Title: INTS7 Integrator complex subunit 7 in Sus scrofa [A0A8D0PER7]

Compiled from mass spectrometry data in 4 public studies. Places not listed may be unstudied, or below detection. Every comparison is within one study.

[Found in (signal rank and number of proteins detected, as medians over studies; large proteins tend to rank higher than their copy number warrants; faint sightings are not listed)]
  duodenum | rank 1800 of 3500 (1 study)
  granulosa cells | rank 2000 of 3100 (1 study)
  pancreatic ductal organoids | rank 3300 of 8300 (1 study)

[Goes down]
  backfat of Ningxiang barrow pigs | 240 days vs 60 days of age | 1.5-fold (n=3)